# Positive-mode lipid species in human RKI1 glioblastoma stem cells

RKI1 is a patient-derived human glioblastoma stem cell line grown adherently on Matrigel in serum-free neural stem cell medium with EGF and FGF. Untreated cells were lysed and their lipids extracted. A targeted triple-quadrupole panel measured phosphatidylcholines, sphingomyelins, ceramides, diacylglycerols, lysophospholipids and cholesterol, with amounts referenced to cellular protein.

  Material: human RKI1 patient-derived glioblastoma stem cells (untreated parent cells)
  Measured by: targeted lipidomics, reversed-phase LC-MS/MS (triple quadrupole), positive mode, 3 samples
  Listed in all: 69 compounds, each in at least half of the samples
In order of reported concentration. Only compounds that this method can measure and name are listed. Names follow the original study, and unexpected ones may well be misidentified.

  PC 34:1
  Cholesterol
  PC 32:1
  PC 36:2
  PC 34:2
  PC 36:1
  PC 36:3
  PC 32:0
  PC 36:4
  PC 38:4
  PC 34:0
  SM 18:1;O2/20:0
  PC 38:5
  SM 18:1;O2/22:0
  SM 42:2
  SM 18:1;O2/16:0
  SM 18:1;O2/18:0
  DG 36:2
  PC 40:7
  DG 36:1
  DG 34:1
  PC 36:0
  PC 36:5
  DG 36:3
  DG 38:3
  SM 18:1;O2/24:0
  Cer 18:1;O2/24:1
  DG 34:2
  DG 38:4
  LPE 18:1
  DG 40:4
  SM 36:2
  Cer 18:1;O2/18:0
  Cer 18:1;O2/16:0
  DG 38:5
  LPC 18:1
  LPE 18:0
  SM 18:1;O2/14:0
  SM 40:2
  DG 36:4
  LPC 16:0
  DG 40:5
  DG 36:0
  DG 40:6
  LPE 16:0
  LPE 22:5
  DG 32:1
  Cer 18:1;O2/24:0
  LPE 22:6
  DG 32:0
  LPE 20:4
  DG 34:0
  LPE 20:3
  LPE 22:4
  DG 38:6
  Cer 18:1;O2/22:0
  LPC 18:0
  LPE 18:2
  LPC 16:1
  LPC 18:2
  Cer 18:1;O2/20:0
  DG 36:5
  Cer 18:1;O2/22:1
  LPC 20:3
  LPC 20:4
  LPE 16:1
  LPC 22:5
  LPC 22:6
  LPC 22:4

Phosphatidylcholines lead the list, with PC 34:1, PC 32:1 and PC 36:2 the most abundant, which fits their role as the main bulk membrane phospholipid. Cholesterol ranks second. Sphingomyelins sit well above their ceramide precursors, and most lysophospholipids are near the bottom of the list.